**Plasmodium falciparum PF3D7_0825400 ATP synthase-associated protein, putative**

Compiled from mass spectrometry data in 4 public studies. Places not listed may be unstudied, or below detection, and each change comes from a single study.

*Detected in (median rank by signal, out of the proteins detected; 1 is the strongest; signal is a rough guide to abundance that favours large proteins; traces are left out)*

• gametocytes: no. 440 of 4300 (1 study)
• stage V gametocytes: no. 680 of 2300 (1 study)
• cultured cells: no. 1600 of 3800 (2 studies, 1100 to 2100)
• asexual blood stage (Plasmodium falciparum with Homo sapiens): no. 2400 of 5900 (1 study)

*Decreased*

• GD1 knockout vs wild type, day 5 [Plasmodium falciparum gametocytes in cultured human red blood cells]: 1.8-fold (n=5)